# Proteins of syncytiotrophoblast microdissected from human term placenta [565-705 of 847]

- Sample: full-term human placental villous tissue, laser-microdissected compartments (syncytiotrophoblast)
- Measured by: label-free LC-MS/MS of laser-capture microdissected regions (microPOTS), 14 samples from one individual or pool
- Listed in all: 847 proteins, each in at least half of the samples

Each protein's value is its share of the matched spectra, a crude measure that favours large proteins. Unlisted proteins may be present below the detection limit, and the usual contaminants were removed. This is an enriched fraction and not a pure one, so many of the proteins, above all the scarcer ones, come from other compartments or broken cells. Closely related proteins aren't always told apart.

AP-2 complex subunit mu (AP2M1): 380 ppm, found in 12 of 14, annotated in: cell membrane and membrane; Plakophilin-3 (PKP3): 380 ppm, found in 12 of 14, annotated in: nucleus and cell junction; Echinoderm microtubule-associated protein-like 2 (EML2): 380 ppm, found in 12 of 14, annotated in: cytoplasm and cytoskeleton; Cytosolic non-specific dipeptidase (CNDP2): 380 ppm, found in 13 of 14, annotated in: cytoplasm; Protein S100-A6 (S100A6): 370 ppm, found in 11 of 14, annotated in: nucleus and cytoplasm; Fatty acid-binding protein 5 (FABP5): 370 ppm, found in 12 of 14, annotated in: cytoplasm and nucleus; Collagen alpha-1(IV) chain (COL4A1): 370 ppm, found in 11 of 14, annotated in: secreted and extracellular space; Large ribosomal subunit protein uL13 (RPL13A/RPL13AP3): 370 ppm, found in 11 of 14, annotated in: cytoplasm; Polyadenylate-binding protein 2 (PABPN1): 370 ppm, annotated in: nucleus and cytoplasm; Large ribosomal subunit protein eL19 (RPL19): 370 ppm, found in 12 of 14, annotated in: cytoplasm; Guanine nucleotide-binding protein G(q) subunit alpha (GNAQ): 370 ppm, found in 12 of 14, annotated in: cell membrane and Golgi; 26S proteasome non-ATPase regulatory subunit 12 (PSMD12): 370 ppm.
AP-1 complex subunit beta-1 (AP1B1): 360 ppm, found in 11 of 14, annotated in: Golgi and cytoplasmic vesicle; Rho GTPase-activating protein 1 (ARHGAP1): 360 ppm, found in 11 of 14, annotated in: cytoplasm; Fumarate hydratase, mitochondrial (FH): 360 ppm, found in 10 of 14, annotated in: mitochondrion and cytoplasm; Guanine nucleotide-binding protein subunit alpha-11 (GNA11): 360 ppm, found in 9 of 14, annotated in: cell membrane and cytoplasm; 55 kDa erythrocyte membrane protein (MPP1): 360 ppm, found in 12 of 14, annotated in: cell membrane and cell projection; Transmembrane emp24 domain-containing protein 4 (TMED4): 360 ppm, found in 12 of 14, annotated in: endoplasmic reticulum; Apoptosis-inducing factor 1, mitochondrial (AIFM1): 360 ppm, found in 12 of 14, annotated in: mitochondrion and cytoplasm; Signal recognition particle subunit SRP68 (SRP68): 360 ppm, found in 11 of 14, annotated in: cytoplasm and nucleus; CDK5 regulatory subunit-associated protein 3 (CDK5RAP3): 350 ppm, found in 12 of 14, annotated in: endoplasmic reticulum and cytoplasm; EH domain-containing protein 1 (EHD1): 350 ppm, found in 10 of 14, annotated in: recycling endosome membrane and early endosome membrane; Small ribosomal subunit protein eS26 (RPS26): 350 ppm, found in 13 of 14, annotated in: cytoplasm and cytosol; Thioredoxin reductase 1, cytoplasmic (TXNRD1): 350 ppm, found in 10 of 14, annotated in: cytoplasm and nucleus.
Proteasome subunit beta type-1 (PSMB1): 350 ppm, found in 11 of 14, annotated in: cytoplasm and nucleus; Ran GTPase-activating protein 1 (RANGAP1): 350 ppm, found in 12 of 14, annotated in: cytoplasm and nucleus; Structural maintenance of chromosomes protein 3 (SMC3): 350 ppm, found in 11 of 14, annotated in: nucleus and chromosome; Ectonucleoside triphosphate diphosphohydrolase 1 (ENTPD1): 350 ppm, found in 13 of 14, annotated in: membrane and caveola; Heat shock 70 kDa protein 4 (HSPA4): 350 ppm, found in 10 of 14, annotated in: cytoplasm; Putative hydrolase DDAH2 (DDAH2): 350 ppm, annotated in: cytoplasm and mitochondrion; Far upstream element-binding protein 1 (FUBP1): 350 ppm, found in 12 of 14, annotated in: nucleus; Eukaryotic translation initiation factor 4B (EIF4B): 350 ppm, found in 10 of 14; Protein kinase C and casein kinase substrate in neurons protein 3 (PACSIN3): 340 ppm, found in 11 of 14, annotated in: cytoplasm and cell membrane; Stomatin-like protein 2, mitochondrial (STOML2): 340 ppm, found in 11 of 14, annotated in: cell membrane and mitochondrion; Heterogeneous nuclear ribonucleoprotein D-like (HNRNPDL/HNRNPD): 340 ppm, found in 10 of 14, annotated in: nucleus and cytoplasm; Nuclear migration protein nudC (NUDC): 340 ppm, found in 11 of 14, annotated in: cytoplasm and cytoskeleton.
CAP-Gly domain-containing linker protein 1 (CLIP1): 340 ppm, found in 11 of 14, annotated in: cytoplasm and cytoskeleton; ATP synthase F(0) complex subunit f, mitochondrial (ATP5MF): 340 ppm, found in 12 of 14, annotated in: mitochondrion; RNA-binding protein 3 (RBM3): 340 ppm, found in 13 of 14, annotated in: nucleus and cytoplasm; Dolichyl-diphosphooligosaccharide--protein glycosyltransferase subunit DAD1 (DAD1): 340 ppm, found in 11 of 14, annotated in: endoplasmic reticulum; Nuclear pore complex protein Nup107 (NUP107): 340 ppm, found in 11 of 14, annotated in: nucleus and nuclear pore complex; Protein O-glucosyltransferase 3 (POGLUT3): 340 ppm, found in 10 of 14, annotated in: endoplasmic reticulum; Transmembrane emp24 domain-containing protein 2 (TMED2): 330 ppm, annotated in: cytoplasmic vesicle membrane and cytoplasmic vesicle; Ubiquitin-conjugating enzyme E2 N (UBE2N/UBE2NL): 330 ppm, found in 10 of 14, annotated in: nucleus and cytoplasm; Lysosome-associated membrane glycoprotein 2 (LAMP2): 330 ppm, found in 13 of 14, annotated in: lysosome and endosome membrane; Eukaryotic initiation factor 4A-II (EIF4A2): 330 ppm, found in 11 of 14; Regulator of chromosome condensation (RCC1): 330 ppm, found in 11 of 14, annotated in: nucleus and chromosome; Small ribosomal subunit protein eS24 (RPS24): 330 ppm, annotated in: cytoplasm and nucleus.
Serine/arginine-rich splicing factor 4 (SRSF4): 330 ppm, found in 12 of 14, annotated in: nucleus; Probable ATP-dependent RNA helicase DDX5 (DDX5): 330 ppm, found in 11 of 14, annotated in: nucleus and nucleolus; Calpain small subunit 1 (CAPNS1): 330 ppm, found in 12 of 14, annotated in: cytoplasm and cell membrane; Beta/gamma crystallin domain-containing protein 1 (CRYBG1): 330 ppm, found in 11 of 14; Syndecan-1 (SDC1): 330 ppm, found in 11 of 14, annotated in: membrane and secreted; Actin-related protein 2 (ACTR2): 330 ppm, found in 11 of 14, annotated in: cytoplasm and cytoskeleton; Leucine-rich repeat-containing protein 1 (LRRC1): 330 ppm, found in 8 of 14, annotated in: cytoplasm and membrane; Guanine nucleotide-binding protein G(i) subunit alpha-1 (GNAI1): 330 ppm, found in 10 of 14, annotated in: nucleus and cytoplasm; Lysosome membrane protein 2 (SCARB2): 330 ppm, found in 13 of 14, annotated in: lysosome; Tubulin alpha-1A chain (TUBA1A): 320 ppm, annotated in: cytoplasm and cytoskeleton; NADH-ubiquinone oxidoreductase 75 kDa subunit, mitochondrial (NDUFS1): 320 ppm, found in 11 of 14, annotated in: mitochondrion; Protein SCO1 homolog, mitochondrial (SCO1): 320 ppm, found in 13 of 14, annotated in: mitochondrion.
Guanine nucleotide-binding protein G(I)/G(S)/G(O) subunit gamma-12 (GNG12): 320 ppm, found in 13 of 14, annotated in: cell membrane; Small ribosomal subunit protein uS11 (RPS14): 320 ppm, found in 9 of 14, annotated in: cytoplasm and nucleus; 26S proteasome non-ATPase regulatory subunit 1 (PSMD1): 320 ppm; 26S proteasome regulatory subunit 6B (PSMC4): 320 ppm, found in 11 of 14, annotated in: cytoplasm and nucleus; Thioredoxin domain-containing protein 5 (TXNDC5): 320 ppm, found in 10 of 14, annotated in: endoplasmic reticulum; Serine/arginine-rich splicing factor 9 (SRSF9): 320 ppm, found in 10 of 14, annotated in: nucleus; BAG family molecular chaperone regulator 3 (BAG3): 310 ppm, found in 13 of 14, annotated in: nucleus and cytoplasm; Transmembrane emp24 domain-containing protein 10 (TMED10): 310 ppm, found in 10 of 14, annotated in: endoplasmic reticulum and Golgi; Hsc70-interacting protein (ST13/ST13P4/ST13P5): 310 ppm, found in 9 of 14, annotated in: cytoplasm; Guanine nucleotide-binding protein G(i) subunit alpha-3 (GNAI3): 310 ppm, found in 11 of 14, annotated in: cytoplasm and cell membrane; Phosphoacetylglucosamine mutase (PGM3): 310 ppm, found in 11 of 14; Aspartyl aminopeptidase (DNPEP): 310 ppm, found in 11 of 14, annotated in: cytoplasm.
Thioredoxin-dependent peroxide reductase, mitochondrial (PRDX3): 310 ppm, found in 13 of 14, annotated in: mitochondrion and cytoplasm; Transmembrane protein 33 (TMEM33): 310 ppm, annotated in: endoplasmic reticulum and melanosome; Ras-related protein Rab-5B (RAB5B): 310 ppm, annotated in: cell membrane and early endosome membrane; BOS complex subunit NOMO3 (NOMO3/NOMO1/NOMO2): 310 ppm, found in 11 of 14, annotated in: endoplasmic reticulum; Fatty acid synthase (FASN): 310 ppm, found in 11 of 14, annotated in: cytoplasm and melanosome; Flavin reductase (NADPH) (BLVRB): 310 ppm, found in 10 of 14, annotated in: cytoplasm; 26S proteasome regulatory subunit 8 (PSMC5): 300 ppm, found in 9 of 14, annotated in: cytoplasm and nucleus; Protein transport protein Sec24C (SEC24C): 300 ppm, found in 10 of 14, annotated in: cytoplasmic vesicle and copii-coated vesicle membrane; Bifunctional glutamate/proline--tRNA ligase (EPRS1): 300 ppm, found in 11 of 14, annotated in: cytoplasm and cytosol; Large ribosomal subunit protein uL1 (RPL10A): 300 ppm, found in 11 of 14, annotated in: cytoplasm; Cytochrome c oxidase subunit 4 isoform 1, mitochondrial (COX4I1): 300 ppm, found in 13 of 14, annotated in: mitochondrion; Eukaryotic translation initiation factor 3 subunit F (EIF3F): 300 ppm, found in 10 of 14, annotated in: cytoplasm.
Very-long-chain enoyl-CoA reductase (TECR): 300 ppm, found in 12 of 14, annotated in: endoplasmic reticulum; Splicing factor 3B subunit 2 (SF3B2): 300 ppm, found in 10 of 14, annotated in: nucleus; ATP synthase F(0) complex subunit e, mitochondrial (ATP5ME): 300 ppm, found in 9 of 14, annotated in: mitochondrion; Cytochrome c oxidase subunit 6C (COX6C): 300 ppm, found in 10 of 14, annotated in: mitochondrion; Proteasome subunit beta type-3 (PSMB3): 300 ppm, found in 13 of 14, annotated in: cytoplasm and nucleus; Immunoglobulin lambda constant 2 (IGLC2/IGLC3): 300 ppm, annotated in: secreted and cell membrane; Fibrillin-2 (FBN2): 300 ppm, found in 13 of 14, annotated in: secreted and extracellular space; Large ribosomal subunit protein uL18 (RPL5): 300 ppm, found in 10 of 14, annotated in: cytoplasm and nucleus; ATP synthase peripheral stalk subunit b, mitochondrial (ATP5PB): 300 ppm, found in 10 of 14, annotated in: mitochondrion; LIM and SH3 domain protein 1 (LASP1): 290 ppm, found in 10 of 14, annotated in: cytoplasm and cell cortex; Coronin-1C (CORO1C): 290 ppm, found in 12 of 14, annotated in: cell membrane and cell projection; Lysophospholipid acyltransferase 5 (LPCAT3): 290 ppm, found in 8 of 14, annotated in: endoplasmic reticulum.
Protein FAM98B (FAM98B): 290 ppm, found in 11 of 14, annotated in: nucleus and cytoplasm; Histone H2A type 1-B/E (H2AC4/H2AC25/H2AC6): 290 ppm, found in 10 of 14, annotated in: nucleus and chromosome; Cadherin-1 (CDH1): 290 ppm, found in 11 of 14, annotated in: cell junction and adherens junction; Uncharacterized protein C11orf52 (C11orf52): 290 ppm, found in 13 of 14; RNA-splicing ligase RtcB homolog (RTCB): 290 ppm, found in 9 of 14, annotated in: nucleus and cytoplasm; Guanine nucleotide-binding protein G(s) subunit alpha isoforms short (GNAS): 290 ppm, found in 10 of 14, annotated in: cell membrane; Nesprin-2 (SYNE2): 290 ppm, found in 12 of 14, annotated in: nucleus and sarcoplasmic reticulum membrane; Major vault protein (MVP): 290 ppm, found in 10 of 14, annotated in: cytoplasm and nucleus; NADH dehydrogenase [ubiquinone] 1 alpha subcomplex subunit 9, mitochondrial (NDUFA9): 290 ppm, found in 11 of 14, annotated in: mitochondrion; RNA-binding protein 39 (RBM39): 290 ppm, found in 11 of 14, annotated in: nucleus; Protein-L-isoaspartate(D-aspartate) O-methyltransferase (PCMT1): 290 ppm, found in 10 of 14, annotated in: cytoplasm and cytosol; Alpha-centractin (ACTR1A): 290 ppm, found in 10 of 14, annotated in: cytoplasm and cytoskeleton.
Inter-alpha-trypsin inhibitor heavy chain H1 (ITIH1): 280 ppm, found in 12 of 14, annotated in: secreted; SWI/SNF-related matrix-associated actin-dependent regulator of chromatin subfamily A member 5 (SMARCA5/SMARCA1): 280 ppm, found in 10 of 14, annotated in: nucleus and chromosome; Sorting nexin-2 (SNX2): 280 ppm, found in 11 of 14, annotated in: early endosome membrane and cell projection; Cytochrome c oxidase subunit 5A, mitochondrial (COX5A): 280 ppm, found in 11 of 14, annotated in: mitochondrion; ADP/ATP translocase 1 (SLC25A4): 280 ppm, found in 10 of 14, annotated in: mitochondrion and membrane; Solute carrier family 22 member 11 (SLC22A11): 280 ppm, found in 10 of 14, annotated in: cell membrane and apical cell membrane; Zinc transporter SLC39A7 (SLC39A7): 280 ppm, found in 11 of 14, annotated in: endoplasmic reticulum and Golgi; Large ribosomal subunit protein eL28 (RPL28): 280 ppm, found in 10 of 14, annotated in: cytoplasm; Regulation of nuclear pre-mRNA domain-containing protein 1B (RPRD1B): 270 ppm, found in 10 of 14, annotated in: nucleus; ADP-ribosylation factor GTPase-activating protein 2 (ARFGAP2): 270 ppm, found in 9 of 14, annotated in: cytoplasm and Golgi; Epiplakin (EPPK1): 270 ppm, found in 9 of 14, annotated in: cytoplasm and cytoskeleton; Mitochondrial adenyl nucleotide antiporter SLC25A24 (SLC25A24): 270 ppm, found in 11 of 14, annotated in: mitochondrion.
Copine-3 (CPNE3/CPNE6/CPNE8/…): 270 ppm, found in 11 of 14, annotated in: nucleus and cytoplasm; Sorting nexin-12 (SNX12): 270 ppm, found in 10 of 14, annotated in: membrane; Vesicle-associated membrane protein 8 (VAMP8): 270 ppm, found in 11 of 14, annotated in: lysosome and early endosome membrane; Septin-11 (SEPTIN11): 270 ppm, found in 11 of 14, annotated in: cytoplasm and cytoskeleton; U1 small nuclear ribonucleoprotein 70 kDa (SNRNP70): 270 ppm, found in 10 of 14, annotated in: nucleus and nucleoplasm; Biglycan (BGN): 270 ppm, found in 8 of 14, annotated in: secreted and extracellular space; Inter-alpha-trypsin inhibitor heavy chain H4 (ITIH4): 270 ppm, found in 10 of 14, annotated in: secreted; Ras GTPase-activating protein-binding protein 1 (G3BP1): 260 ppm, found in 10 of 14, annotated in: cytoplasm and cytosol; 116 kDa U5 small nuclear ribonucleoprotein component (EFTUD2): 260 ppm, found in 10 of 14, annotated in: nucleus; Lamina-associated polypeptide 2, isoform alpha (TMPO): 260 ppm, found in 9 of 14, annotated in: nucleus and chromosome; Laminin subunit gamma-3 (LAMC3): 260 ppm, found in 9 of 14, annotated in: secreted and extracellular space; ER membrane protein complex subunit 2 (EMC2): 260 ppm, found in 9 of 14, annotated in: endoplasmic reticulum.
Vitronectin (VTN): 260 ppm, found in 8 of 14, annotated in: secreted and extracellular space; Adapter SH3BGRL (SH3BGRL): 260 ppm, found in 11 of 14, annotated in: cytoplasm and cytosol; Dolichyl-diphosphooligosaccharide--protein glycosyltransferase subunit TUSC3 (TUSC3): 260 ppm, found in 9 of 14, annotated in: endoplasmic reticulum; Malectin (MLEC): 260 ppm, found in 9 of 14, annotated in: endoplasmic reticulum; Lysine--tRNA ligase (KARS1): 260 ppm, found in 11 of 14, annotated in: cytoplasm and cytosol; Haptoglobin (HP): 260 ppm, found in 9 of 14, annotated in: secreted; Glycogen phosphorylase, brain form (PYGB): 260 ppm, found in 9 of 14; Large ribosomal subunit protein eL24 (RPL24): 260 ppm, found in 10 of 14, annotated in: cytoplasm; Serine/arginine-rich splicing factor 3 (SRSF3): 260 ppm, found in 9 of 14, annotated in: nucleus and cytoplasm.